**Chaetomium thermophilum CTHT_0062650 – Uncharacterized protein**

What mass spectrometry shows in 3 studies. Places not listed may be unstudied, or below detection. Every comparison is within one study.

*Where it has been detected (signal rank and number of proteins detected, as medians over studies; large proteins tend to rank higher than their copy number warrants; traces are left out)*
- mycelium [no. 450 of 3700 (1 study)]
- cultured cells [no. 2300 of 5000 (1 study)]

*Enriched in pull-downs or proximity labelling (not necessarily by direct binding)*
- SND3-TwinStrep/CCDC47-FLAG pull-down vs wild-type control pull-down, in anti-FLAG pull-downs from Chaetomium thermophilum membranes: 2x (n=4)